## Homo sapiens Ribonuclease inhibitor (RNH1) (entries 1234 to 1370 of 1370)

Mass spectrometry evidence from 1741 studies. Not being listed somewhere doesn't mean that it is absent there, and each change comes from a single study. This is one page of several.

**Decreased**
  PNPLA3-I148M vs wild-type PNPLA3, both treated with oleic acid for 16 h, in human Hep3B hepatoma cells with endogenous PNPLA3 (HiBiT-tagged): 1.3x (n=8)
  HCMV infection (72 h) vs mock, in ZAP knockout cells, in human HFF-1 foreskin fibroblasts: 1.5x (n=4)
  MG132 (from 2 h after infection) vs no MG132, in vaccinia virus infection at 12 h, in human HFFF-TERT fibroblasts: 1.5x (n=3)
  PSTK knockout vs wild type, in human HT-1080 cells: 1.6x (n=5)
  PSTK knockout vs wild type, both treated with BSO, in human HT-1080 cells: 1.9x (n=5)
  iPSC 201B7 vs parental dermal fibroblasts, in human induced pluripotent stem cells 201B7 vs human dermal fibroblasts HDF1388 in culture: 13x (n=3)
  aneurysm tissue without thrombus vs control aorta, in infrarenal abdominal aorta tissue from human adults: 1.8x (n=5)
  day 7 of differentiation vs day 0 iPSCs, in human Ff-I01 iPSCs differentiated into hepatocyte-like cells in 2D culture: 1.5x (n=3)
  day 9 of differentiation vs day 0 iPSCs, in human Ff-I01 iPSCs differentiated into hepatocyte-like cells in 2D culture: 1.6x (n=3)
  day 11 of differentiation vs day 0 iPSCs, in human Ff-I01 iPSCs differentiated into hepatocyte-like cells in 2D culture: 1.7x (n=3)
  day 13 of differentiation vs day 0 iPSCs, in human Ff-I01 iPSCs differentiated into hepatocyte-like cells in 2D culture: 1.4x (n=3)
  day 17 of differentiation vs day 0 iPSCs, in human Ff-I01 iPSCs differentiated into hepatocyte-like cells in 2D culture: 1.6x (n=2)
  chronic BRAF-inhibitor resistant vs parental, both DMSO-treated, in human K029A melanoma cells: 1.5x (n=3)
  LNCaP prostate cancer cells vs benign RWPE-1 cells, both in MEM, in human LNCaP prostate cancer cells vs human RWPE-1 benign prostate epithelial cells: 2.7x (n=3)
  classical Hodgkin lymphoma cells vs germinal centre B cells, in laser-microdissected cells from FFPE lymph node tissue of a patient with composite lymphoma: 2.5x (n=4, technical repeats)
  classical Hodgkin lymphoma cells vs small lymphocytic lymphoma cells, in laser-microdissected cells from FFPE lymph node tissue of a patient with composite lymphoma: 2.4x (n=4, technical repeats)
  interferon gamma (M1 polarisation) vs M-CSF-only control, in surface proteins of human monocyte-derived macrophages differentiated in culture from CD14+ blood monocytes: 1.8x (n=2)
  interleukin-4 (M2a polarisation) vs M-CSF-only control, in surface proteins of human monocyte-derived macrophages differentiated in culture from CD14+ blood monocytes: 2.1x (n=2)
  CAF-induced MDSC vs immature dendritic cells, in monocyte-derived myeloid cells from healthy human blood donors: 1.7x (n=3)
  TGFb1 (20 ng/ml, 5 h) vs untreated, both with control siRNA, in conditioned medium of immortalized Duchenne muscular dystrophy human myotubes: 2x (n=3)
  rosiglitazone vs DMSO (8 days), in in vitro differentiated human SGBS adipocytes: 1.6x (n=3)
  leiomyosarcoma vs undifferentiated pleomorphic sarcoma, in formalin-fixed paraffin-embedded soft tissue sarcoma tumours from patients: 1.6x (n=10)
  FB23-2 (8 µM, 24 h) vs DMSO, in patient-derived SU-DIPGXIII diffuse midline glioma cells: 1.9x (n=3)
  oxaliplatin vs untreated, both with scramble siRNA, in human SW620 colorectal cancer cells: 2x (n=3)
  oxaliplatin vs untreated, both with OGT knockdown, in human SW620 colorectal cancer cells: 2x (n=3)
  Sjögren's syndrome dry eye vs healthy subjects, in tear fluid collected on Schirmer strips from human adults: 2.5x (n=6)
  Sertoli cell only syndrome vs obstructive azoospermia with normal spermatogenesis, in formalin-fixed paraffin-embedded testis biopsies from men with azoospermia: 1.6x (n=9)
  TNF plus cycloheximide (24 h) vs before treatment, in culture supernatant of human THP-1 cells: 2.7x (n=4)
  prostratin vs untreated, in human U1 promonocytic cells latently infected with HIV-1: 1.3x (n=3)
  temozolomide for 6 days vs untreated, in human U251 glioblastoma cells under continuous temozolomide treatment: 2.8x (n=5)
  temozolomide for 10 days vs untreated, in human U251 glioblastoma cells under continuous temozolomide treatment: 1.6x (n=5)
  TBXT-inhibiting DARPin D4 vs control DARPin E3_5, both with non-targeting sgRNA, in human UM-Chor1 chordoma cells expressing Cas9: 3.8x (n=3)
  TBXT-inhibiting DARPin D4 vs control DARPin E3_5, both with IGFBP3 knockout, in human UM-Chor1 chordoma cells expressing Cas9: 2.4x (n=3)

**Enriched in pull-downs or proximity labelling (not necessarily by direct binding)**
  anti-PP4C vs IgG, control shRNA, in immunoprecipitates from human 59M ovarian cancer cells: 6.3x (n=3)
  RUNX1 Ser276 peptide pull-down vs beads only, in synthetic peptide pull-downs from human A375 melanoma cell lysate: quantified only in Ser276 peptide (n=3)
  FLAG-PLIN5 pull-down vs FLAG-β-Gal pull-down, in anti-FLAG pull-downs from human AC16 cardiomyocytes: quantified only in PLIN5 wt IP (n=3)
  FLAG-PLIN5(Δ461-463) pull-down vs FLAG-β-Gal pull-down, in anti-FLAG pull-downs from human AC16 cardiomyocytes: quantified only in PLIN5 Δ461-463 IP (n=3)
  extracellular vesicles vs conditioned medium, in extracellular vesicles from primary human adipose-derived stem/stromal cells cultured in serum-free medium vs conditioned medium of primary human adipose-derived stem/stromal cells cultured in serum-free medium: quantified only in ASC vesicles (n=3)
  V5-CT45 pull-down vs V5 alone, in anti-V5 pull-downs from human COV318 ovarian cancer cells: 2.2x (n=3)
  RP11-433J24.5 microprotein pull-down vs FLAG control, in anti-FLAG pull-downs from human cells expressing FLAG-tagged constructs: quantified only in RP11-433J24.5 bait (n=3)
  full-length MKLP2-GFP pull-down vs GFP alone, in GFP pull-downs from human cells: quantified only in MKLP2 full-length (n=3)
  IL-23alpha co-IP vs empty vector, both UV-irradiated, in co-immunoprecipitates from transfected human cells: 3.6x (n=3)
  SpCas9-Flag pull-down vs negative control pull-down, in anti-FLAG pull-downs from human DU145 cells: 3.1x (n=3)
  RBM42-APEX2 pull-down vs parental control without APEX2, untreated, in streptavidin pull-downs of biotinylated nuclear proteins from human HCT116 cells: quantified only in RBM42-APEX2 untreated (n=3)
  RBM42-APEX2 pull-down vs parental control without APEX2, both etoposide-treated, in streptavidin pull-downs of biotinylated nuclear proteins from human HCT116 cells: quantified only in RBM42-APEX2 etoposide (n=3)
  wild-type Sec61b pull-down vs control pull-down, in Sec61b pull-downs from human HEK293 cells: 20x (n=2)
  wild-type Sec61b pull-down with ER stress-inducing drug vs control pull-down, in Sec61b pull-downs from human HEK293 cells: 27x (n=2)
  GFP-NRBP1 pull-down vs wild-type cells (no GFP), untreated, in anti-GFP pull-downs from human HEK293 cells: 2.2x (n=5, technical repeats)
  eGFP-FAN1 pull-down vs parental cells without GFP-FAN1, in GFP-Trap pull-downs from nuclear-enriched extracts of human HEK293 Flp-In T-REx cells: 5.6x (n=4)
  HA-CCDC127 pull-down vs mock, both in FAM136A knockout cells, in anti-HA immunoprecipitates from human HEK293 Flp-In T-REx FAM136A knockout cells grown on glucose: quantified only in HA-CCDC127 (n=4)
  BmTyr with Cu labeling vs untransfected, in human HEK293T cells, nucleus proximity-labeling samples: quantified only in BmTyr Cu (n=3)
  TwinStrep-AMPK alpha1 pull-down vs vector control pull-down, in Strep affinity pull-downs from human HEK293T cells: 7.5x (n=3)
  GTPBP5::FLAG pull-down vs control HEK293T FLAG pull-down, in anti-FLAG pull-downs from mitochondria of human HEK293T Flp-In T-REx cells: quantified only in GTPBP5::FLAG bait (n=2)
  ZBTB11-GFP pull-down vs GFP alone, in anti-GFP chromatin pull-downs from human HEK293T cells with doxycycline-induced GFP-tagged protein: quantified only in ZBTB11-GFP (n=2)
  ZBTB7A-GFP pull-down vs GFP alone, in anti-GFP chromatin pull-downs from human HEK293T cells with doxycycline-induced GFP-tagged protein: quantified only in ZBTB7A-GFP (n=2)
  FLAG-YARS1 pull-down vs FLAG tag alone, in anti-FLAG pull-downs from human HEK293T cells transfected with FLAG-tagged YARS1 vs anti-FLAG pull-downs from human HEK293T cells transfected with FLAG tag only: quantified only in FLAG-YARS1 (n=3)
  SFB-FAM134B pull-down vs SFB-empty pull-down, both with non-targeting siRNA, in pull-downs of SFB-tagged proteins from human HEK293T cells: 2.3x (n=3)
  FLAG-USP19 pull-down vs FLAG-MXRA8 pull-down, in anti-FLAG pull-downs from human HEK293T cells: 9.9x (n=4)
  SAD P protein wild-type pull-down vs negative control pull-down, in pull-downs from human HEK293T cells: 2.7x (n=3)
  SAD P protein S179P mutant pull-down vs negative control pull-down, in pull-downs from human HEK293T cells: 2.9x (n=3)
  NUDT5 Y74F-3xFlag pull-down vs untagged control pull-down, in anti-FLAG pull-downs from human HEK293T cells: 2.5x (n=3, technical repeats)
  MYB ChIP vs IgG ChIP, both DMSO-treated, in ChIP pull-downs of crosslinked chromatin from human Jurkat cells: 3.2x (n=4)
  MYB ChIP vs IgG ChIP, both dTAG-treated, in ChIP pull-downs of crosslinked chromatin from human Jurkat cells: 2.8x (n=4)
  galectin-9 IP vs isotype IgG IP, in anti-galectin-9 immunoprecipitates from human monocyte-derived dendritic cells vs anti-IgG isotype control immunoprecipitates from human monocyte-derived dendritic cells: 2.1x (n=3)
  STAT1-TurboID vs TurboID-GFP, both with IFN-α2 for 20 min, in streptavidin pull-downs of biotinylated proteins from human MRC-5/hTERT lung fibroblasts expressing TurboID fusions: quantified only in STAT1 20 min (n=3)
  V5-CT45 pull-down vs V5 alone, in anti-V5 pull-downs from human OVCAR5 ovarian cancer cells: 5.6x (n=3)
  LAMTOR1-GFP pull-down vs GFP alone, in USP32 wild-type cells, in GFP-Trap pull-downs from transfected human RPE-1 cells: 2.1x (n=3)
  HA-FLAG-CCNF pull-down vs HA-FLAG-TBC1D7 pull-down, in anti-HA pull-downs from human SH-SY5Y cells stably expressing HA-FLAG-tagged proteins: quantified only in CCNF bait (n=3)
  NS2A BioID vs negative control, in BioID proximity-labelled proteins from human T-REx HEK293 cells: 8.7x (n=3)
  G3BP1-APEX vs NES-APEX pull-down, both with QUMA-1 and arsenate stress, in streptavidin pull-downs of APEX-biotinylated proteins from tetracycline-induced human U2OS cells under sodium arsenate stress: 2.4x (n=4)
  GFP-VPS4a pull-down vs GFP control pull-down, in anti-GFP pull-downs from human U2OS cells: quantified only in VPS4a bait (n=3)
  MX2-TurboID fusion vs TurboID released from MX2 (T2A control), both infected with HSV-1, in streptavidin pull-downs of biotinylated proteins from human U87-MG cells expressing doxycycline-induced MX2 constructs with TurboID: quantified only in MX2 HSV-1 (n=4)

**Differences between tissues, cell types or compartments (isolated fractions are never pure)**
  embryonal carcinoma cells vs foreskin fibroblasts, in Homo sapiens: 4.5x lower (n=3)
  anion exchange late peak vs protein extract, in guanidine-HCl extracts of thoracic aortic aneurysm tissue from patients: 1.8x higher (n=3)
  anion exchange early peak vs protein extract, in guanidine-HCl extracts of thoracic aortic aneurysm tissue from patients: 6.2x higher (n=3)
  anion exchange late peak vs early peak, in guanidine-HCl extracts of thoracic aortic aneurysm tissue from patients: 3.4x lower (n=3)
  heparin cation exchange peak vs protein extract, in guanidine-HCl extracts of thoracic aortic aneurysm tissue from patients: 2.1x lower (n=4)
  EV-rich SEC fraction vs bulk protein SEC fraction, in Homo sapiens ascites: 8.9x higher (n=12)
  immune-enriched vs tumor-enriched cellular neighborhood, in archival FFPE triple-negative breast cancer tissue, laser-microdissected cellular neighborhoods: 2x higher (n=4)
  CAF secretome vs colorectal cancer cell secretome, in Homo sapiens culture medium: 1.4x higher (n=9)
  cancer-associated fibroblasts vs cancer cell lines, in Homo sapiens: 2.5x higher (n=3)
  P1 subpopulation vs unfractionated bulk sEVs, in Homo sapiens cardiac progenitor cells extracellular vesicles: 1.7x higher (n=4)
  P1 vs P2 subpopulation, in small extracellular vesicles from human cardiac progenitor cell cultures, SEC-separated: 2.3x higher (n=4)
  nucleus vs cytosol, resting cells, in Homo sapiens CD4+ T cells: 4x lower (n=3)
  membrane/organelle fraction vs cytosol, resting cells, in Homo sapiens CD4+ T cells: 3.6x lower (n=3)
  isolated cerebral vessels vs bulk cortical tissue, in cortical brain tissue of healthy adult humans: 2.1x lower (n=4)
  nucleus vs cytoplasm in mock-infected cells, in Homo sapiens cultured cells: 5.4x lower (n=4)
  dermal interstitial fluid vs blood plasma, in Homo sapiens: 7.6x higher (n=5)
  exomeres vs extracellular vesicle pellet, 2D culture, in conditioned medium of human DiFi colorectal cancer cells: 8.4x higher (n=3)
  supermeres vs extracellular vesicle pellet, 2D culture, in conditioned medium of human DiFi colorectal cancer cells: 14x higher (n=3)
  embryonic stem cells vs foreskin fibroblasts, in Homo sapiens: 12x lower (n=3)
  fibroblasts vs embryonic stem cells, in Homo sapiens: 3.7x higher (n=3)
  fibroblasts vs iPSCs, in Homo sapiens: 8.2x higher (n=3)
  foreskin fibroblasts vs H9 embryonic stem cells, in Homo sapiens: 4.2x higher (n=3)
  foreskin fibroblasts vs HS980 embryonic stem cells, in Homo sapiens: 4x higher (n=3)
  nuclear vs cytoplasmic fraction, mock-infected, in Homo sapiens foreskin fibroblasts: 12x lower (n=3)
  tumor cell regions vs cancer-associated fibroblast regions, in Homo sapiens: 2.5x lower (n=3)
  nuclear fraction vs cytoplasmic fraction, in Homo sapiens HEK293F cells: 4.3x lower (n=4)
  microsomes vs cell lysate, in human HEK293T cells expressing cleavable epitope-tagged SEC61b: 1.5x lower (n=3)
  hepatic stellate cells vs hepatocytes, in Homo sapiens: 4.6x higher (n=3)
  HLE cells vs PH5CH hepatocytes, in Homo sapiens: 1.8x higher (n=3)
  HT-29 cells vs iPSCs, in Homo sapiens: 2.3x higher (n=3)
  HUVECs vs iPSCs, in Homo sapiens: 6x higher (n=3)
  hiPS cells vs HEK293 cells, both carrying inducible KRAB-dCas9, in Homo sapiens: 2.5x lower (n=3)
  KURAMOCHI vs NIHOVCAR3 cells, in Homo sapiens: 1.6x higher (n=6)
  liver sinusoidal endothelial cells vs hepatocytes, in Homo sapiens: 3.7x higher (n=3)
  MCF-7 vs HEK293 cells, in Homo sapiens: 1.5x higher (n=3)
  MoVes vs small EVs, in extracellular vesicles from human MDA-MB-231 breast cancer cells: 1.9x higher (n=3)
  monocytes vs CD8+ T cells, in Homo sapiens: 2.6x higher (n=4)
  extracellular vesicle fraction vs soluble factor fraction, in serum-free conditioned medium of human MRC5 lung fibroblasts: 9.7x lower (n=5)
  nucleus vs whole cell input, in human neural stem cells: 2.9x lower (n=4)
  nucleus vs cytosol, in human neural stem cells: 3.5x lower (n=4)
  hSYN1::dTomato+ neurons vs SOX2::EGFP+ progenitors at day 40, in Homo sapiens: 1.7x lower (n=3)
  stroma vs tumor epithelium, in Homo sapiens: 2x higher (n=15)
  PC3 vs 22RV1 cells, both vehicle controls in full medium, in Homo sapiens: 2.7x higher (n=2)
  RKO cells vs iPSCs, in Homo sapiens: 2.4x higher (n=3)
  SCC-25 cells vs HSC-6 cells, in Homo sapiens: 1.8x higher (n=3)
  small membrane-bound remnants vs cell lysate, in human SW480 colorectal cancer cells: 1.6x higher (n=3)
  extruded nanovesicles vs whole cell lysate, in Homo sapiens trophectoderm stem cells: 6.1x lower (n=5)
  U-937 cells vs Jurkat cells, in Homo sapiens: 3.3x higher (n=3, technical repeats)
  purified myelin vs white matter homogenate, in Homo sapiens white matter: 3.8x lower (n=2)
  white matter vs cortex in control brain, in laser-microdissected formalin-fixed post-mortem human brain tissue: 3.3x higher (n=3)

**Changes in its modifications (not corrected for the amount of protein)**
  K173 ubiquitylation (GlyGly on lysine) (P13489): atrial fibrillation vs sinus rhythm, in left atrial appendage tissue of patients undergoing cardiac valve surgery: 2.8x lower (n=3)
  K195 ubiquitylation (GlyGly on lysine) (P13489): atrial fibrillation vs sinus rhythm, in left atrial appendage tissue of patients undergoing cardiac valve surgery: 1.9x lower (n=3)
  K226 ubiquitylation (GlyGly on lysine) (P13489): atrial fibrillation vs sinus rhythm, in left atrial appendage tissue of patients undergoing cardiac valve surgery: 2.1x lower (n=3)
  K287 ubiquitylation (GlyGly on lysine) (P13489): atrial fibrillation vs sinus rhythm, in left atrial appendage tissue of patients undergoing cardiac valve surgery: 1.7x lower (n=3)
  K452 ubiquitylation (GlyGly on lysine) (P13489): atrial fibrillation vs sinus rhythm, in left atrial appendage tissue of patients undergoing cardiac valve surgery: 2x lower (n=3)
  S2 phosphorylation (P13489): 10% serum (10 min) vs untreated, in human BT-474 cells: 8.1x lower (n=4)
  S2 phosphorylation (P13489): 10% serum (10 min) vs untreated, in human DLD-1 cells: 1.8x lower (n=4)
  S2 phosphorylation (P13489): 10% serum (10 min) vs untreated, in human HaCaT cells: 10x higher (n=4)
  S2 phosphorylation (P13489): activation for 15 min vs unstimulated, in human Jurkat T cells: 2.2x higher (n=3)
  S2 phosphorylation (P13489): activation for 6 h vs unstimulated, in human Jurkat T cells: 1.6x higher (n=3)
  S2 phosphorylation (P13489): 18 nM carfilzomib (24 h) vs DMSO, in human MM.1S multiple myeloma cells: 4.5x higher (n=3)
  S2 phosphorylation (P13489): cisplatin for 24 h vs untreated, V5-CT45 cells, in human OVCAR5 ovarian cancer cells: 2x lower (n=4)
  S7 phosphorylation (P13489): overnight delay vs direct processing, both snap-frozen, in mononuclear cells from acute myeloid leukemia patient blood, snap-frozen: 9.7x higher (n=2)
  T82 phosphorylation (P13489): 10% serum (10 min) vs untreated, in human cardiac myocytes (HCM) in culture: 1.9x lower (n=4)
  T82 phosphorylation (P13489): cisplatin for 24 h vs untreated, V5-CT45 cells, in human OVCAR5 ovarian cancer cells: 2.3x lower (n=4)